**Danio rerio dek – Protein DEK [A0A8M3AID6]**

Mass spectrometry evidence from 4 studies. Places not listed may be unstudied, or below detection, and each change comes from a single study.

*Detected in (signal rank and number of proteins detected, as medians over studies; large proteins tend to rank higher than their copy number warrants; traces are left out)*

• sperm: no. 850 of 4700 (1 study)
• embryo: no. 1800 of 7700 (1 study)
• larval trunk: no. 2400 of 5700 (1 study)
• PAC2 cells: no. 3500 of 6400 (1 study)

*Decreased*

• day 18 (early stationary phase) vs day 7 (mid-exponential phase) — zebrafish PAC2 embryonic cell line cultured cells — 1.7x (n=3)